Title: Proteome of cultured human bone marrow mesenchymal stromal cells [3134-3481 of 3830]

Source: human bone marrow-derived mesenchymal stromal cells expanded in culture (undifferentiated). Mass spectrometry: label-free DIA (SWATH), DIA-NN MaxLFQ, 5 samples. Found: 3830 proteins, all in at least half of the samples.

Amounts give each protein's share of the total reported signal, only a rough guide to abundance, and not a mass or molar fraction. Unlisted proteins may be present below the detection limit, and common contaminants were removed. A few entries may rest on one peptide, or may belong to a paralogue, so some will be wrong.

NUP50 (Nuclear pore complex protein Nup50) [Q9UKX7]: 17 ppm; TMLHE (Trimethyllysine dioxygenase, mitochondrial) [Q9NVH6]: 17 ppm; SERAC1 (Protein SERAC1) [Q96JX3]: 17 ppm; NAALAD2 (N-acetylated-alpha-linked acidic dipeptidase 2) [Q9Y3Q0]: 17 ppm; SH3GLB2 (Endophilin-B2) [Q9NR46]: 17 ppm; BNIP3L (BCL2/adenovirus E1B 19 kDa protein-interacting protein 3-like) [O60238]: 17 ppm; EML1 (Echinoderm microtubule-associated protein-like 1) [O00423]: 17 ppm; FYTTD1 (UAP56-interacting factor) [Q96QD9]: 17 ppm.
FKBP14 (Peptidyl-prolyl cis-trans isomerase FKBP14) [Q9NWM8]: 17 ppm; CDKN2AIP (CDKN2A-interacting protein) [Q9NXV6]: 17 ppm; ABAT (4-aminobutyrate aminotransferase, mitochondrial) [P80404]: 17 ppm; MRPL14 (Large ribosomal subunit protein uL14m) [Q6P1L8]: 17 ppm; AMACR (Alpha-methylacyl-CoA racemase) [Q9UHK6]: 17 ppm; INPP5K (Inositol polyphosphate 5-phosphatase K) [Q9BT40]: 17 ppm; NARS2 (Asparaginyl-tRNA synthetase) [Q96I59]: 17 ppm; ACOT8 (Acyl-coenzyme A thioesterase 8) [O14734]: 17 ppm.
EIF2B1 (Translation initiation factor eIF2B subunit alpha) [Q14232]: 17 ppm; GSK3B (Glycogen synthase kinase-3 beta) [P49841]: 17 ppm; TBC1D5 (TBC1 domain family member 5) [Q92609]: 17 ppm; EIF2B4 (Translation initiation factor eIF2B subunit delta) [Q9UI10]: 17 ppm; UBE2H (Ubiquitin-conjugating enzyme E2 H) [P62256]: 17 ppm; ARHGEF12 (Rho guanine nucleotide exchange factor 12) [Q9NZN5]: 17 ppm; MAOA (Amine oxidase [flavin-containing] A) [P21397]: 16 ppm; MRAS (Ras-related protein M-Ras) [O14807]: 16 ppm.
DDX47 (Probable ATP-dependent RNA helicase DDX47) [Q9H0S4]: 16 ppm; THOC2 (THO complex subunit 2) [Q8NI27]: 16 ppm; NHERF1 (Na(+)/H(+) exchange regulatory cofactor NHE-RF1) [O14745]: 16 ppm; RAB29 (Ras-related protein Rab-7L1) [O14966]: 16 ppm; LHFPL6 (LHFPL tetraspan subfamily member 6 protein) [Q9Y693]: 16 ppm; TBK1 (Serine/threonine-protein kinase TBK1) [Q9UHD2]: 16 ppm; RPL26L1 (Ribosomal protein uL24-like) [Q9UNX3]: 16 ppm; WARS2 (Tryptophan--tRNA ligase, mitochondrial) [Q9UGM6]: 16 ppm.
DHRSX (Polyprenol dehydrogenase) [Q8N5I4]: 16 ppm; ACSF3 (Malonate--CoA ligase ACSF3, mitochondrial) [Q4G176]: 16 ppm; STX16 (Syntaxin-16) [O14662]: 16 ppm; STK3 (Serine/threonine-protein kinase 3) [Q13188]: 16 ppm; ITGA8 (Integrin alpha-8) [P53708]: 16 ppm; SLC25A46 (Mitochondrial outer membrane protein SLC25A46) [Q96AG3]: 16 ppm; CREB1 (Cyclic AMP-responsive element-binding protein 1) [P16220]: 16 ppm; ARVCF (Splicing regulator ARVCF) [O00192]: 16 ppm.
OGFOD3 (2-oxoglutarate and iron-dependent oxygenase domain-containing protein 3) [Q6PK18]: 16 ppm; MRPS30 (Large ribosomal subunit protein mL65) [Q9NP92]: 16 ppm; TBC1D20 (TBC1 domain family member 20) [Q96BZ9]: 16 ppm; YTHDF3 (YTH domain-containing family protein 3) [Q7Z739]: 16 ppm; QPCTL (Glutaminyl-peptide cyclotransferase-like protein) [Q9NXS2]: 16 ppm; ASAP1 (Arf-GAP with SH3 domain, ANK repeat and PH domain-containing protein 1) [Q9ULH1]: 16 ppm; PPP2R5E (Serine/threonine-protein phosphatase 2A 56 kDa regulatory subunit epsilon isoform) [Q16537]: 16 ppm; SLC67A1 (Solute carrier family 67 member A1) [Q96BI1]: 16 ppm.
CUL4A (Cullin-4A) [Q13619]: 16 ppm; SLC38A7 (Sodium-coupled neutral amino acid transporter 7) [Q9NVC3]: 16 ppm; THYN1 (Thymocyte nuclear protein 1) [Q9P016]: 16 ppm; CDK7 (Cyclin-dependent kinase 7) [P50613]: 16 ppm; MAN1B1 (Endoplasmic reticulum mannosyl-oligosaccharide 1,2-alpha-mannosidase) [Q9UKM7]: 16 ppm; FBLIM1 (Filamin-binding LIM protein 1) [Q8WUP2]: 16 ppm; ABCD1 (ATP-binding cassette sub-family D member 1) [P33897]: 16 ppm; ARHGEF7 (Rho guanine nucleotide exchange factor 7) [Q14155]: 16 ppm.
CABP1 (Calcium-binding protein 1) [Q9NZU7]: 16 ppm; TNPO3 (Transportin-3) [Q9Y5L0]: 16 ppm; PCDHGC3 (Protocadherin gamma-C3) [Q9UN70]: 16 ppm; SUPT5H (Transcription elongation factor SPT5) [O00267]: 16 ppm; BET1 (BET1 homolog) [O15155]: 16 ppm; VWA8 (von Willebrand factor A domain-containing protein 8) [A3KMH1]: 16 ppm; ACAD8 (Isobutyryl-CoA dehydrogenase, mitochondrial) [Q9UKU7]: 16 ppm; GATD1 (Glutamine amidotransferase-like class 1 domain-containing protein 1) [Q8NB37]: 16 ppm.
IL6ST (Interleukin-6 receptor subunit beta) [P40189]: 16 ppm; MMS19 (MMS19 nucleotide excision repair protein homolog) [Q96T76]: 16 ppm; NCK1 (SH2/SH3 adapter protein NCK1) [P16333]: 16 ppm; TBC1D2B (TBC1 domain family member 2B) [Q9UPU7]: 16 ppm; UTP15 (U3 small nucleolar RNA-associated protein 15 homolog) [Q8TED0]: 16 ppm; TARS2 (Threonine--tRNA ligase, mitochondrial) [Q9BW92]: 16 ppm; WBP11 (WW domain-binding protein 11) [Q9Y2W2]: 16 ppm; BSCL2 (Seipin) [Q96G97]: 15 ppm.
CDC42EP2 (Cdc42 effector protein 2) [O14613]: 15 ppm; MICAL1 ([F-actin]-monooxygenase MICAL1) [Q8TDZ2]: 15 ppm; DHX29 (ATP-dependent RNA helicase DHX29) [Q7Z478]: 15 ppm; CKLF (Chemokine-like factor) [Q9UBR5]: 15 ppm; PTER (N-acetyltaurine hydrolase) [Q96BW5]: 15 ppm; CLPB (Mitochondrial disaggregase) [Q9H078]: 15 ppm; DHRS1 (Dehydrogenase/reductase SDR family member 1) [Q96LJ7]: 15 ppm; TUBGCP2 (Gamma-tubulin complex component 2) [Q9BSJ2]: 15 ppm.
EPN3 (Epsin-3) [Q9H201]: 15 ppm; PTPRK (Receptor-type tyrosine-protein phosphatase kappa) [Q15262]: 15 ppm; FERMT3 (Fermitin family homolog 3) [Q86UX7]: 15 ppm; DCAF7 (DDB1- and CUL4-associated factor 7) [P61962]: 15 ppm; UBE2V2 (Ubiquitin-conjugating enzyme E2 variant 2) [Q15819]: 15 ppm; DCPS (m7GpppX diphosphatase) [Q96C86]: 15 ppm; FN3KRP (Ketosamine-3-kinase) [Q9HA64]: 15 ppm; PIP4K2B (Phosphatidylinositol 5-phosphate 4-kinase type-2 beta) [P78356]: 15 ppm.
CES2 (Cocaine esterase) [O00748]: 15 ppm; NEB (Nebulin) [P20929]: 15 ppm; PFAS (Phosphoribosylformylglycinamidine synthase) [O15067]: 15 ppm; PFKM (ATP-dependent 6-phosphofructokinase, muscle type) [P08237]: 15 ppm; TRIP12 (E3 ubiquitin-protein ligase TRIP12) [Q14669]: 15 ppm; SESTD1 (SEC14 domain and spectrin repeat-containing protein 1) [Q86VW0]: 15 ppm; PDLIM3 (PDZ and LIM domain protein 3) [Q53GG5]: 15 ppm; SERPINI1 (Neuroserpin) [Q99574]: 15 ppm.
PBDC1 (Protein PBDC1) [Q9BVG4]: 15 ppm; MT-ND5 (NADH-ubiquinone oxidoreductase chain 5) [P03915]: 15 ppm; RBM10 (RNA-binding protein 10) [P98175]: 15 ppm; RABGAP1 (Rab GTPase-activating protein 1) [Q9Y3P9]: 15 ppm; TNS2 (Tensin-2) [Q63HR2]: 15 ppm; HDHD3 (Haloacid dehalogenase-like hydrolase domain-containing protein 3) [Q9BSH5]: 15 ppm; MIA2 (Melanoma inhibitory activity protein 2) [Q96PC5]: 15 ppm; IWS1 (Protein IWS1 homolog) [Q96ST2]: 14 ppm.
ASCC2 (Activating signal cointegrator 1 complex subunit 2) [Q9H1I8]: 14 ppm; PNN (Pinin) [Q9H307]: 14 ppm; VWA5A (von Willebrand factor A domain-containing protein 5A) [O00534]: 14 ppm; TIMM21 (Mitochondrial import inner membrane translocase subunit Tim21) [Q9BVV7]: 14 ppm; SMCHD1 (Structural maintenance of chromosomes flexible hinge domain-containing protein 1) [A6NHR9]: 14 ppm; WDR3 (WD repeat-containing protein 3) [Q9UNX4]: 14 ppm; HSPA4L (Heat shock 70 kDa protein 4L) [O95757]: 14 ppm; PITHD1 (PITH domain-containing protein 1) [Q9GZP4]: 14 ppm.
STK10 (Serine/threonine-protein kinase 10) [O94804]: 14 ppm; TMEM63A (Mechanosensitive cation channel TMEM63A) [O94886]: 14 ppm; CDC73 (Parafibromin) [Q6P1J9]: 14 ppm; DNAJB6 (DnaJ homolog subfamily B member 6) [O75190]: 14 ppm; APBB1IP (Amyloid beta A4 precursor protein-binding family B member 1-interacting protein) [Q7Z5R6]: 14 ppm; RNASET2 (Ribonuclease T2) [O00584]: 14 ppm; GNG2 (Guanine nucleotide-binding protein G(I)/G(S)/G(O) subunit gamma-2) [P59768]: 14 ppm; RAB33B (Ras-related protein Rab-33B) [Q9H082]: 14 ppm.
COX7A2L (Cytochrome c oxidase subunit 7A2-like, mitochondrial) [O14548]: 14 ppm; ITM2B (Integral membrane protein 2B) [Q9Y287]: 14 ppm; MCM3 (DNA replication licensing factor MCM3) [P25205]: 14 ppm; FMO3 (Flavin-containing monooxygenase 3) [P31513]: 14 ppm; ANKRD13A (Ankyrin repeat domain-containing protein 13A) [Q8IZ07]: 14 ppm; NOL9 (Polynucleotide 5'-hydroxyl-kinase NOL9) [Q5SY16]: 14 ppm; NES (Nestin) [P48681]: 14 ppm; TRIM3 (Tripartite motif-containing protein 3) [O75382]: 14 ppm.
GULP1 (PTB domain-containing engulfment adapter protein 1) [Q9UBP9]: 14 ppm; SVEP1 (Sushi, von Willebrand factor type A, EGF and pentraxin domain-containing protein 1) [Q4LDE5]: 14 ppm; CNEP1R1 (Nuclear envelope phosphatase-regulatory subunit 1) [Q8N9A8]: 14 ppm; POLR2A (DNA-directed RNA polymerase II subunit RPB1) [P24928]: 14 ppm; SCO2 (Protein SCO2 homolog, mitochondrial) [O43819]: 14 ppm; SLC15A4 (Solute carrier family 15 member 4) [Q8N697]: 14 ppm; HTATIP2 (Protein HTATIP2) [Q9BUP3]: 14 ppm; NFIC (Nuclear factor 1 C-type) [P08651]: 14 ppm.
TGFBR1 (TGF-beta receptor type-1) [P36897]: 14 ppm; TIMM10 (Mitochondrial import inner membrane translocase subunit Tim10) [P62072]: 14 ppm; NMNAT1 (Nicotinamide/nicotinic acid mononucleotide adenylyltransferase 1) [Q9HAN9]: 14 ppm; AARSD1 (Alanyl-tRNA editing protein Aarsd1) [Q9BTE6]: 14 ppm; COQ9 (Ubiquinone biosynthesis protein COQ9, mitochondrial) [O75208]: 14 ppm; SERPINF1 (Pigment epithelium-derived factor) [P36955]: 14 ppm; DNAJB12 (DnaJ homolog subfamily B member 12) [Q9NXW2]: 14 ppm; UNC119B (Protein unc-119 homolog B) [A6NIH7]: 14 ppm.
CZIB (CXXC motif containing zinc binding protein) [Q9NWV4]: 14 ppm; THNSL1 (Threonine synthase-like 1) [Q8IYQ7]: 14 ppm; SH3BP4 (SH3 domain-binding protein 4) [Q9P0V3]: 14 ppm; DCTN6 (Dynactin subunit 6) [O00399]: 14 ppm; CYP27A1 (Sterol 26-hydroxylase, mitochondrial) [Q02318]: 14 ppm; OCRL (Inositol polyphosphate 5-phosphatase OCRL) [Q01968]: 14 ppm; PPM1F (Protein phosphatase 1F) [P49593]: 14 ppm; ARL8A (ADP-ribosylation factor-like protein 8A) [Q96BM9]: 14 ppm.
P4HTM (Transmembrane prolyl 4-hydroxylase) [Q9NXG6]: 14 ppm; PITPNA (Phosphatidylinositol transfer protein alpha isoform) [Q00169]: 14 ppm; MICU2 (Calcium uptake protein 2, mitochondrial) [Q8IYU8]: 14 ppm; EFL1 (Elongation factor-like GTPase 1) [Q7Z2Z2]: 14 ppm; UBE2A (Ubiquitin-conjugating enzyme E2 A) [P49459]: 13 ppm; NPM3 (Nucleoplasmin-3) [O75607]: 13 ppm; FYCO1 (FYVE and coiled-coil domain-containing protein 1) [Q9BQS8]: 13 ppm; EPN2 (Epsin-2) [O95208]: 13 ppm.
POLR2H (DNA-directed RNA polymerases I, II, and III subunit RPABC3) [P52434]: 13 ppm; ARFGAP2 (ADP-ribosylation factor GTPase-activating protein 2) [Q8N6H7]: 13 ppm; LTBP1 (Latent-transforming growth factor beta-binding protein 1) [Q14766]: 13 ppm; GET4 (Golgi to ER traffic protein 4 homolog) [Q7L5D6]: 13 ppm; AGPAT5 (1-acyl-sn-glycerol-3-phosphate acyltransferase epsilon) [Q9NUQ2]: 13 ppm; GTF3C5 (General transcription factor 3C polypeptide 5) [Q9Y5Q8]: 13 ppm; NCOA5 (Nuclear receptor coactivator 5) [Q9HCD5]: 13 ppm; PACSIN3 (Protein kinase C and casein kinase substrate in neurons protein 3) [Q9UKS6]: 13 ppm.
NKRF (NF-kappa-B-repressing factor) [O15226]: 13 ppm; RIPK1 (Receptor-interacting serine/threonine-protein kinase 1) [Q13546]: 13 ppm; RPL7L1 (Ribosomal protein uL30-like) [Q6DKI1]: 13 ppm; UBE3C (Ubiquitin-protein ligase E3C) [Q15386]: 13 ppm; TIMM22 (Mitochondrial import inner membrane translocase subunit Tim22) [Q9Y584]: 13 ppm; HNRNPLL (Heterogeneous nuclear ribonucleoprotein L-like) [Q8WVV9]: 13 ppm; GNL1 (Guanine nucleotide-binding protein-like 1) [P36915]: 13 ppm; EHHADH (Peroxisomal bifunctional enzyme) [Q08426]: 13 ppm.
LPGAT1 (Acyl-CoA:lysophosphatidylglycerol acyltransferase 1) [Q92604]: 13 ppm; PEDS1 (Plasmanylethanolamine desaturase 1) [A5PLL7]: 13 ppm; TOMM5 (Mitochondrial import receptor subunit TOM5 homolog) [Q8N4H5]: 13 ppm; PNPLA8 (Calcium-independent phospholipase A2-gamma) [Q9NP80]: 13 ppm; TIMM9 (Mitochondrial import inner membrane translocase subunit Tim9) [Q9Y5J7]: 13 ppm; CWC15 (Spliceosome-associated protein CWC15 homolog) [Q9P013]: 13 ppm; TUBGCP3 (Gamma-tubulin complex component 3) [Q96CW5]: 13 ppm; BPHL (Serine hydrolase BPHL) [Q86WA6]: 13 ppm.
DDX50 (ATP-dependent RNA helicase DDX50) [Q9BQ39]: 13 ppm; SAP18 (Histone deacetylase complex subunit SAP18) [O00422]: 13 ppm; ZC3H10 (Zinc finger CCCH domain-containing protein 10) [Q96K80]: 13 ppm; ELAC2 (Zinc phosphodiesterase ELAC protein 2) [Q9BQ52]: 13 ppm; EXOSC9 (Exosome complex component RRP45) [Q06265]: 13 ppm; CA5B (Carbonic anhydrase 5B, mitochondrial) [Q9Y2D0]: 13 ppm; PWP2 (Periodic tryptophan protein 2 homolog) [Q15269]: 13 ppm; IFI30 (Gamma-interferon-inducible lysosomal thiol reductase) [P13284]: 13 ppm.
ALG3 (Dol-P-Man:Man(5)GlcNAc(2)-PP-Dol alpha-1,3-mannosyltransferase) [Q92685]: 13 ppm; SIRT2 (NAD-dependent protein deacetylase sirtuin-2) [Q8IXJ6]: 13 ppm; COMMD1 (COMM domain-containing protein 1) [Q8N668]: 13 ppm; PCYOX1L (Prenylcysteine oxidase 1-like) [Q8NBM8]: 13 ppm; DHX36 (ATP-dependent DNA/RNA helicase DHX36) [Q9H2U1]: 13 ppm; GDE1 (Glycerophosphodiester phosphodiesterase 1) [Q9NZC3]: 13 ppm; RNF213 (E3 ubiquitin-protein ligase RNF213) [Q63HN8]: 13 ppm; SDR39U1 (Epimerase family protein SDR39U1) [Q9NRG7]: 13 ppm.
MRPS11 (Small ribosomal subunit protein uS11m) [P82912]: 13 ppm; CBFB (Core-binding factor subunit beta) [Q13951]: 13 ppm; CAMLG (Guided entry of tail-anchored proteins factor CAMLG) [P49069]: 13 ppm; XRCC1 (DNA repair protein XRCC1) [P18887]: 13 ppm; DGLUCY (D-glutamate cyclase, mitochondrial) [Q7Z3D6]: 13 ppm; EXOSC8 (Exosome complex component RRP43) [Q96B26]: 13 ppm; NAALADL2 (Inactive N-acetylated-alpha-linked acidic dipeptidase-like protein 2) [Q58DX5]: 13 ppm; AGPAT3 (1-acyl-sn-glycerol-3-phosphate acyltransferase gamma) [Q9NRZ7]: 13 ppm.
PTRHD1 (Putative peptidyl-tRNA hydrolase PTRHD1) [Q6GMV3]: 13 ppm; CTNNA2 (Catenin alpha-2) [P26232]: 13 ppm; TCAF1 (TRPM8 channel-associated factor 1) [Q9Y4C2]: 13 ppm; EXOSC10 (Exosome complex component 10) [Q01780]: 13 ppm; ITIH5 (Inter-alpha-trypsin inhibitor heavy chain H5) [Q86UX2]: 13 ppm; ATG5 (Autophagy protein 5) [Q9H1Y0]: 12 ppm; GMPR2 (GMP reductase 2) [Q9P2T1]: 12 ppm; LYPLAL1 (Lysophospholipase-like protein 1) [Q5VWZ2]: 12 ppm.
CHERP (Calcium homeostasis endoplasmic reticulum protein) [Q8IWX8]: 12 ppm; IGF2 (Insulin-like growth factor 2) [P01344]: 12 ppm; NBN (Nibrin) [O60934]: 12 ppm; WDR26 (WD repeat-containing protein 26) [Q9H7D7]: 12 ppm; LDLRAP1 (Low density lipoprotein receptor adapter protein 1) [Q5SW96]: 12 ppm; CRYL1 (Lambda-crystallin homolog) [Q9Y2S2]: 12 ppm; VPS51 (Vacuolar protein sorting-associated protein 51 homolog) [Q9UID3]: 12 ppm; COL4A1 (Collagen alpha-1(IV) chain) [P02462]: 12 ppm.
SLC4A7 (Sodium bicarbonate cotransporter 3) [Q9Y6M7]: 12 ppm; DCAF8 (DDB1- and CUL4-associated factor 8) [Q5TAQ9]: 12 ppm; ANGPTL2 (Angiopoietin-related protein 2) [Q9UKU9]: 12 ppm; MCEE (Methylmalonyl-CoA epimerase, mitochondrial) [Q96PE7]: 12 ppm; ROMO1 (Reactive oxygen species modulator 1) [P60602]: 12 ppm; ZRANB2 (Zinc finger Ran-binding domain-containing protein 2) [O95218]: 12 ppm; FBXL8 (F-box/LRR-repeat protein 8) [Q96CD0]: 12 ppm; UBA7 (Ubiquitin-like modifier-activating enzyme 7) [P41226]: 12 ppm.
IK (Protein Red) [Q13123]: 12 ppm; DHX30 (ATP-dependent RNA helicase DHX30) [Q7L2E3]: 12 ppm; CSTF2 (Cleavage stimulation factor subunit 2) [P33240]: 12 ppm; AQR (RNA helicase aquarius) [O60306]: 12 ppm; FOCAD (Focadhesin) [Q5VW36]: 12 ppm; NPR2 (Atrial natriuretic peptide receptor 2) [P20594]: 12 ppm; ABLIM1 (Actin-binding LIM protein 1) [O14639]: 12 ppm; PRP4K (Serine/threonine-protein kinase PRP4 homolog) [Q13523]: 12 ppm.
NELFB (Negative elongation factor B) [Q8WX92]: 12 ppm; SNF8 (Vacuolar-sorting protein SNF8) [Q96H20]: 12 ppm; ALDH5A1 (Succinate-semialdehyde dehydrogenase, mitochondrial) [P51649]: 12 ppm; MID1 (E3 ubiquitin-protein ligase Midline-1) [O15344]: 12 ppm; HS1BP3 (HCLS1-binding protein 3) [Q53T59]: 12 ppm; FOXK1 (Forkhead box protein K1) [P85037]: 12 ppm; BLOC1S1 (Biogenesis of lysosome-related organelles complex 1 subunit 1) [P78537]: 12 ppm; HOMER3 (Homer protein homolog 3) [Q9NSC5]: 12 ppm.
COL18A1 (Collagen alpha-1(XVIII) chain) [P39060]: 12 ppm; RASA3 (Ras GTPase-activating protein 3) [Q14644]: 12 ppm; NOLC1 (Nucleolar and coiled-body phosphoprotein 1) [Q14978]: 12 ppm; SERINC1 (Serine incorporator 1) [Q9NRX5]: 12 ppm; SMAD3 (Mothers against decapentaplegic homolog 3) [P84022]: 12 ppm; CLN6 (Ceroid-lipofuscinosis neuronal protein 6) [Q9NWW5]: 12 ppm; UBE3A (Ubiquitin-protein ligase E3A) [Q05086]: 12 ppm; DPYD (Dihydropyrimidine dehydrogenase [NADP(+)]) [Q12882]: 12 ppm.
IFIT5 (Interferon-induced protein with tetratricopeptide repeats 5) [Q13325]: 12 ppm; BCAS2 (Pre-mRNA-splicing factor SPF27) [O75934]: 12 ppm; DCTN5 (Dynactin subunit 5) [Q9BTE1]: 12 ppm; SLC39A11 (Zinc transporter ZIP11) [Q8N1S5]: 12 ppm; NIFK (MKI67 FHA domain-interacting nucleolar phosphoprotein) [Q9BYG3]: 12 ppm; SMTN (Smoothelin) [P53814]: 12 ppm; COL11A1 (Collagen alpha-1(XI) chain) [P12107]: 12 ppm; CPB2 (Carboxypeptidase B2) [Q96IY4]: 12 ppm.
FAM91A1 (Protein FAM91A1) [Q658Y4]: 12 ppm; GCSH (Glycine cleavage system H protein, mitochondrial) [P23434]: 11 ppm; TMF1 (TATA element modulatory factor) [P82094]: 11 ppm; MANBA (Beta-mannosidase) [O00462]: 11 ppm; COX17 (Cytochrome c oxidase copper chaperone) [Q14061]: 11 ppm; POLDIP3 (Polymerase delta-interacting protein 3) [Q9BY77]: 11 ppm; MBLAC2 (Acyl-coenzyme A thioesterase MBLAC2) [Q68D91]: 11 ppm; IFIT1 (Antiviral innate immune response effector IFIT1) [P09914]: 11 ppm.
NRF1 (Nuclear respiratory factor 1) [Q16656]: 11 ppm; FADS3 (Fatty acid desaturase 3) [Q9Y5Q0]: 11 ppm; SNED1 (Sushi, nidogen and EGF-like domain-containing protein 1) [Q8TER0]: 11 ppm; ATPAF1 (ATP synthase mitochondrial F1 complex assembly factor 1) [Q5TC12]: 11 ppm; THOC6 (THO complex subunit 6) [Q86W42]: 11 ppm; SLC49A4 (Solute carrier family 49 member 4) [Q96SL1]: 11 ppm; ENY2 (Transcription and mRNA export factor ENY2) [Q9NPA8]: 11 ppm; BCS1L (Mitochondrial chaperone BCS1) [Q9Y276]: 11 ppm.
SLC39A1 (Zinc transporter ZIP1) [Q9NY26]: 11 ppm; PDS5A (Sister chromatid cohesion protein PDS5 homolog A) [Q29RF7]: 11 ppm; NIP7 (60S ribosome subunit biogenesis protein NIP7 homolog) [Q9Y221]: 11 ppm; STMN2 (Stathmin-2) [Q93045]: 11 ppm; ACBD5 (Acyl-CoA-binding domain-containing protein 5) [Q5T8D3]: 11 ppm; PDK3 ([Pyruvate dehydrogenase (acetyl-transferring)] kinase isozyme 3, mitochondrial) [Q15120]: 11 ppm; TMEM231 (Transmembrane protein 231) [Q9H6L2]: 11 ppm; CLASP1 (CLIP-associating protein 1) [Q7Z460]: 11 ppm.
RFC5 (Replication factor C subunit 5) [P40937]: 11 ppm; PIP5K1C (Phosphatidylinositol 4-phosphate 5-kinase type-1 gamma) [O60331]: 11 ppm; STX18 (Syntaxin-18) [Q9P2W9]: 11 ppm; LCMT1 (Leucine carboxyl methyltransferase 1) [Q9UIC8]: 11 ppm; SNX33 (Sorting nexin-33) [Q8WV41]: 11 ppm; LARP7 (La-related protein 7) [Q4G0J3]: 11 ppm; MPI (Mannose-6-phosphate isomerase) [P34949]: 11 ppm; PPP3CC (Serine/threonine-protein phosphatase 2B catalytic subunit gamma isoform) [P48454]: 11 ppm.
PTK2 (Focal adhesion kinase 1) [Q05397]: 11 ppm; EIF2B2 (Translation initiation factor eIF2B subunit beta) [P49770]: 11 ppm; DUSP3 (Dual specificity protein phosphatase 3) [P51452]: 11 ppm; PDCD11 (Protein RRP5 homolog) [Q14690]: 11 ppm; SLC16A2 (Monocarboxylate transporter 8) [P36021]: 11 ppm; RAB3GAP1 (Rab3 GTPase-activating protein catalytic subunit) [Q15042]: 11 ppm; PTGR3 (Prostaglandin reductase 3) [Q8N4Q0]: 11 ppm; TMEM63B (Mechanosensitive cation channel TMEM63B) [Q5T3F8]: 11 ppm.
CC2D1A (Coiled-coil and C2 domain-containing protein 1A) [Q6P1N0]: 11 ppm; EXOG (Nuclease EXOG, mitochondrial) [Q9Y2C4]: 11 ppm; TRMT112 (Multifunctional methyltransferase subunit TRM112-like protein) [Q9UI30]: 11 ppm; PRPSAP2 (Phosphoribosyl pyrophosphate synthase-associated protein 2) [O60256]: 11 ppm; CD58 (Lymphocyte function-associated antigen 3) [P19256]: 11 ppm; VPS36 (Vacuolar protein-sorting-associated protein 36) [Q86VN1]: 11 ppm; ASPSCR1 (Tether containing UBX domain for GLUT4) [Q9BZE9]: 11 ppm; ACAT2 (Acetyl-CoA acetyltransferase, cytosolic) [Q9BWD1]: 11 ppm.
GTF2A2 (Transcription initiation factor IIA subunit 2) [P52657]: 11 ppm; MTIF3 (Translation initiation factor IF-3, mitochondrial) [Q9H2K0]: 11 ppm; PLA2G4A (Cytosolic phospholipase A2) [P47712]: 11 ppm; PRRX1 (Paired mesoderm homeobox protein 1) [P54821]: 11 ppm; YIPF6 (Protein YIPF6) [Q96EC8]: 11 ppm; RFC4 (Replication factor C subunit 4) [P35249]: 11 ppm; GET1 (Guided entry of tail-anchored proteins factor 1) [O00258]: 11 ppm; LIN7A (Protein lin-7 homolog A) [O14910]: 11 ppm.
COL21A1 (Collagen alpha-1(XXI) chain) [Q96P44]: 11 ppm; EPHA2 (Ephrin type-A receptor 2) [P29317]: 11 ppm; FNBP1 (Formin-binding protein 1) [Q96RU3]: 10 ppm; BCL2L1 (Bcl-2-like protein 1) [Q07817]: 10 ppm; SMAP (Small acidic protein) [O00193]: 10 ppm; FNTB (Protein farnesyltransferase subunit beta) [P49356]: 10 ppm; VIPAS39 (Spermatogenesis-defective protein 39 homolog) [Q9H9C1]: 10 ppm; SCYL2 (SCY1-like protein 2) [Q6P3W7]: 10 ppm.
COPS7B (COP9 signalosome complex subunit 7b) [Q9H9Q2]: 10 ppm; TFCP2 (Alpha-globin transcription factor CP2) [Q12800]: 10 ppm; FABP5 (Fatty acid-binding protein 5) [Q01469]: 10 ppm; TRIM38 (E3 ubiquitin-protein ligase TRIM38) [O00635]: 10 ppm; SCRN2 (Secernin-2) [Q96FV2]: 10 ppm; LARP4B (La-related protein 4B) [Q92615]: 10 ppm; PEX11B (Peroxisomal membrane protein 11B) [O96011]: 10 ppm; MRPL20 (Large ribosomal subunit protein bL20m) [Q9BYC9]: 10 ppm.
ADARB1 (Double-stranded RNA-specific editase 1) [P78563]: 10 ppm; LPCAT1 (Lysophosphatidylcholine acyltransferase 1) [Q8NF37]: 10 ppm; EXOSC6 (Exosome complex component MTR3) [Q5RKV6]: 10 ppm; NDUFB7 (NADH dehydrogenase [ubiquinone] 1 beta subcomplex subunit 7) [P17568]: 10 ppm; DCBLD2 (Discoidin, CUB and LCCL domain-containing protein 2) [Q96PD2]: 10 ppm; RRP1 (Ribosomal RNA processing protein 1 homolog A) [P56182]: 9.9 ppm; NAV1 (Neuron navigator 1) [Q8NEY1]: 9.9 ppm; NUFIP2 (FMR1-interacting protein NUFIP2) [Q7Z417]: 9.9 ppm.
MICAL2 ([F-actin]-monooxygenase MICAL2) [O94851]: 9.9 ppm; IRAG1 (Inositol 1,4,5-triphosphate receptor associated 1) [Q9Y6F6]: 9.9 ppm; DNAJC7 (DnaJ homolog subfamily C member 7) [Q99615]: 9.9 ppm; TAOK1 (Serine/threonine-protein kinase TAO1) [Q7L7X3]: 9.9 ppm.